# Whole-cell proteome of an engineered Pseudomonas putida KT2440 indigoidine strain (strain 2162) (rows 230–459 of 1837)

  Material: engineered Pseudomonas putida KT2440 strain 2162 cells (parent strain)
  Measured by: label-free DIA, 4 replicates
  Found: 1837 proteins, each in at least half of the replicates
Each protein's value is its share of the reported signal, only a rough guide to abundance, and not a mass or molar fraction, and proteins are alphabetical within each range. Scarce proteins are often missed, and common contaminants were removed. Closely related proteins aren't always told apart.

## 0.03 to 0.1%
General amino acid ABC transporter, periplasmic binding protein (aapJ); Acetyl-coenzyme A carboxylase carboxyl transferase subunit alpha (accA); Acetyl-CoA carboxylase, biotin carboxyl carrier protein (accB); Acetyl-coenzyme A carboxylase carboxyl transferase subunit beta (accD); Acyl-CoA dehydrogenase (acdA); Aconitate hydratase (acnA); Alkyl hydroperoxide reductase subunit F (ahpF); Alginate regulatory protein AlgP (algP); AMP nucleosidase (amn); N-acetyl-gamma-glutamyl-phosphate reductase 1 (argC1); Acetylornithine aminotransferase (argD); Argininosuccinate lyase (argH); Phospho-2-dehydro-3-deoxyheptonate aldolase (aroF-1); Aspartate-semialdehyde dehydrogenase (asd); ATP synthase subunit delta (atpH); Outer membrane protein assembly factor BamA (bamA); Outer membrane protein assembly factor BamB (bamB); Outer membrane protein assembly factor BamD (bamD); ATP-dependent dethiobiotin synthetase BioD (bioD); Branched-chain amino acid ABC transporter, periplasmic amino acid-binding protein (braC).
Curved DNA-binding protein (cbpA); Cytochrome c oxidase, cbb3-type, subunit II (ccoO-1); ATP-dependent Clp protease proteolytic subunit (clpP); ATP-dependent Clp protease ATP-binding subunit ClpX (clpX); Cytochrome o ubiquinol oxidase, subunit II (cyoA); Cytochrome o ubiquinol oxidase, subunit I (cyoB); Transcriptional regulator CysB (cysB); Sulfate adenylyltransferase subunit 2 (cysD); Cysteine synthase (cysK); D-alanyl-D-alanine carboxypeptidase (dacA); 4-hydroxy-tetrahydrodipicolinate reductase (dapB); 2,3,4,5-tetrahydropyridine-2,6-dicarboxylate N-succinyltransferase (dapD); RNA polymerase-binding transcription factor DksA (dksA); Chaperone protein DnaJ (dnaJ); 3-oxoacyl-(Acyl-carrier-protein) synthase I (fabB); 3-oxoacyl-(Acyl-carrier-protein) reductase (fabG); Fatty acid oxidation complex subunit alpha (fadB); Enoyl-CoA hydratase/isomerase FadB1x (fadB1x); Long-chain-fatty-acid-CoA ligase (fadD); Fructose-1,6-bisphosphatase class 1 (fbp).
Transcriptional regulator FleQ (fleQ); Cell division protein ftsA (ftsA); Signal recognition particle receptor FtsY (ftsY); Cell division protein FtsZ (ftsZ); Transcriptional regulator Fur (fur); Glutamyl-tRNA(Gln) amidotransferase subunit A (gatA); Aspartyl/glutamyl-tRNA(Asn/Gln) amidotransferase subunit B (gatB); Glucose dehydrogenase (Pyrroloquinoline-quinone) (gcd); Bifunctional protein GlmU (glmU); Bifunctional glutamine synthetase adenylyltransferase/adenylyl-removing enzyme (glnE); Glutamate synthase, small subunit (gltD); Glutamate--tRNA ligase (gltX); Glycine--tRNA ligase alpha subunit (glyQ); 2,3-bisphosphoglycerate-independent phosphoglycerate mutase (gpmI); Transcription elongation factor GreA (greA); Protein GrpE (grpE); Inosine-5'-monophosphate dehydrogenase (guaB); DNA gyrase subunit B (gyrB); Delta-aminolevulinic acid dehydratase (hemB-1); Glutamate-1-semialdehyde 2,1-aminomutase (hemL).
Protein HflC (hflC); HflK protein (hflK); RNA-binding protein Hfq (hfq); 1-(5-phosphoribosyl)-5-[(5-phosphoribosylamino)methylideneamino] imidazole-4-carboxamide isomerase (hisA); Histidinol-phosphate aminotransferase (hisC); Histidinol dehydrogenase (hisD); ATP phosphoribosyltransferase (hisG); Histidine--tRNA ligase (hisS); ATP phosphoribosyltransferase regulatory subunit (hisZ); Homoserine dehydrogenase (hom); Ribosome hibernation promoting factor (hpf); ATP-dependent helicase HrpA (hrpA); Acetolactate synthase, small subunit (ilvN); Translation initiation factor IF-3 (infC); Cysteine desulfurase IscS (iscS); 4-hydroxy-3-methylbut-2-en-1-yl diphosphate synthase (flavodoxin) (ispG); Catalase (katA); 3-isopropylmalate dehydratase large subunit (leuC); 3-isopropylmalate dehydratase small subunit (leuD); LPS-assembly lipoprotein LptE (lptE).
UDP-3-O-acyl-N-acetylglucosamine deacetylase (lpxC); Methionine--tRNA ligase (metG); S-adenosylmethionine synthase (metK); Transcription-repair-coupling factor (mfd); Site-determining protein (minD); Methylmalonate semialdehyde dehydrogenase (mmsA-2); 3-hydroxyisobutyrate dehydrogenase (mmsB); Probable malate:quinone oxidoreductase 1 (mqo1); UDP-N-acetylglucosamine 1-carboxyvinyltransferase (murA); UDP-N-acetylmuramoyl-L-alanyl-D-glutamate--2,6-diaminopimelate ligase (murE); NH(3)-dependent NAD(+) synthetase (nadE); NADH-quinone oxidoreductase subunit B (nuoB); NADH dehydrogenase I, F subunit (nuoF); Transcription termination/antitermination protein NusG (nusG); Organic hydroperoxide resistance protein (ohr); Outer membrane protein OmpH (ompH); DNA-binding response regulator OmpR (ompR-1); Probable chromosome-partitioning protein ParB (parB); 3-oxoadipate CoA-transferase subunit B (pcaJ); Ubiquinol-cytochrome c reductase iron-sulfur subunit (petA).
Ubiquinol--cytochrome c reductase, cytochrome c1 (petC); Phosphoglycerate kinase (pgk); Phenylalanine--tRNA ligase alpha subunit (pheS); Transcriptional regulatory protein PhoP (phoP); PmbA protein (pmbA); DNA polymerase I (polA); Peptidyl-prolyl cis-trans isomerase (ppiB); Polyphosphate kinase (ppk); Exopolyphosphatase (ppx); Uroporphyrin-III C-methyltransferase, putative (PP_0188); CBS domain protein (PP_0202); Cysteine ABC transporter, periplasmic cysteine-binding protein, putative (PP_0227); S1 RNA binding domain protein (PP_0245); Amino acid ABC transporter, periplasmic amino acid-binding protein (PP_0282); Acyl-CoA dehydrogenase family protein (PP_0368); DUF2333 family protein (PP_0564); Extracellular protein, putative (PP_0570); 3-oxoacyl-(Acyl-carrier-protein) reductase (PP_0581); N-carbamoyl-beta-alanine amidohydrolase, putative (PP_0614); ATP-dependent protease, putative (PP_0680).
Lipoprotein, putative (PP_0753); Adhesin (PP_0765); Surface adhesion protein, putative (PP_0806); Dipeptide ABC transporter, periplasmic peptide-binding protein (PP_0885); Imelysin-like domain-containing protein (PP_0913); Cold-shock domain family protein (PP_0985); OmpA family protein (PP_1121); Acetolactate synthase, catabolic, putative (PP_1157); DUF945 domain-containing protein (PP_1230); Lipoprotein, putative (PP_1238); Z-ring associated protein G (PP_1309); Betaine aldehyde dehydrogenase, putative (PP_1481); ABC transporter, periplasmic binding protein (PP_1726); Polyphosphate kinase-2-related domain-containing protein (PP_1752); 3-phosphoshikimate 1-carboxyvinyltransferase (PP_1770); Mannose-6-phosphate isomerase/mannose-1-phosphate guanylyltransferase (PP_1776); Mannosyltransferase, putative (PP_1780); Glycosyl transferase, putative (PP_1786); Tetratricopeptide repeat protein (PP_1787); Aldolase/synthase, putative (PP_1791).
Enoyl-CoA hydratase/isomerase family protein (PP_1845); ATP/GTP-binding protein of the AAA+ family (PP_1876); Acyl-CoA dehydrogenase, putative (PP_1893); Motility protein fimV (PP_1993); Putative 4-hydroxy-4-methyl-2-oxoglutarate aldolase (PP_2084); DUF883 domain-containing protein (PP_2105); Universal stress protein (PP_2132); Universal stress protein family (PP_2187); Uncharacterized protein (PP_2292); Peptidylprolyl isomerase (PP_2304); Aconitate hydratase, putative (PP_2336); DUF4174 domain-containing protein (PP_2396); Pyridine nucleotide-disulphide oxidoreductase family protein (PP_2867); Saccharopine dehydrogenase (PP_2928); Transcriptional regulator MvaT, P16 subunit, putative (PP_2947); Rhs-related protein (PP_3108); Arylsulfatase, putative (PP_3352); Acyl-CoA dehydrogenase, putative (PP_3638); Oxidoreductase, aldo/keto reductase family (PP_3671); Beta-ketothiolase (PP_3754).
Sensor histidine kinase/response regulator (PP_3761); Uncharacterized protein (PP_3904); Choline/carnitine/betaine transporter family protein (PP_3957); Dienelactone hydrolase family protein (PP_4178); Electron transfer flavoprotein-ubiquinone oxidoreductase, putative (PP_4203); Basic amino acid ABC transporter, periplasmic basic amino acid-binding protein (PP_4486); Nitroreductase family protein (PP_4506); Fumarylacetoacetase (PP_4620); Branched-chain amino acid ABC transporter, periplasmic amino acid-binding protein (PP_4867); Azurin (PP_4870); Carbamoyltransferase, NodU family (PP_4944); Thiosulfate sulfurtransferase, putative (PP_5118); DUF4399 domain-containing protein (PP_5156); Membrane fusion protein (PP_5206); Nitrogen regulatory protein P-II (PP_5234); Aldehyde dehydrogenase family protein (PP_5278); Beta-propeller fold lactonase family protein (PP_5392); Gamma-glutamyl phosphate reductase (proA); Proline--tRNA ligase (proS); 2-methylisocitrate lyase (prpB).
Phosphoenolpyruvate-protein phosphotransferase PtsP (ptsP); Amidophosphoribosyltransferase (purF); Bifunctional purine biosynthesis protein PurH (purH); Phosphoribosylformylglycinamidine cyclo-ligase (purM); Formate-dependent phosphoribosylglycinamide formyltransferase (purT); Bifunctional protein PutA (putA); Aspartate carbamoyltransferase catalytic subunit (pyrB); Dihydroorotase (pyrC); Quinone oxidoreductase (qor-1); RNA polymerase-associated protein RapA (rapA); Recombination-associated protein RdgC (rdgC); Protein RecA (recA); ATP-dependent RNA helicase RhlE (rhlE); 6,7-dimethyl-8-ribityllumazine synthase (ribH); Glucose-1-phosphate thymidylyltransferase (rmlA); dTDP-glucose 4,6-dehydratase (rmlB); Large ribosomal subunit protein bL17 (rplQ); Large ribosomal subunit protein uL23 (rplW); Large ribosomal subunit protein bL27 (rpmA); Large ribosomal subunit protein bL28 (rpmB).
Large ribosomal subunit protein bL32 (rpmF); Large ribosomal subunit protein bL35 (rpmI); Small ribosomal subunit protein uS12 (rpsL); Small ribosomal subunit protein uS15 (rpsO); Small ribosomal subunit protein uS19 (rpsS); Small ribosomal subunit protein bS21 (rpsU); Succinate dehydrogenase, cytochrome b556 subunit (sdhC); Succinate dehydrogenase, hydrophobic membrane anchor protein (sdhD); Protein-export protein SecB (secB); Protein translocase subunit SecD (secD); Phosphoserine phosphatase (serB); Serine--tRNA ligase (serS); Extragenic suppressor protein SuhB (suhB); Chaperone SurA (surA); Transaldolase (tal); Tol-Pal system protein TolB (tolB); Tryptophan synthase alpha chain (trpA); Tryptophan synthase beta chain (trpB); Indole-3-glycerol phosphate synthase (trpC); Tryptophan--tRNA ligase (trpS).
Thioredoxin reductase (trxB); Toluene-tolerance protein (ttg2D); Probable efflux pump membrane transporter TtgB (ttgB); Aromatic-amino-acid aminotransferase (tyrB-2); Tyrosine--tRNA ligase (tyrS); Ubiquinone/menaquinone biosynthesis C-methyltransferase UbiE (ubiE); UvrABC system protein A (uvrA); Ribonuclease R (vacB); Flagellar brake protein YcgR (ycgR); Cell division protein ZipA (zipA).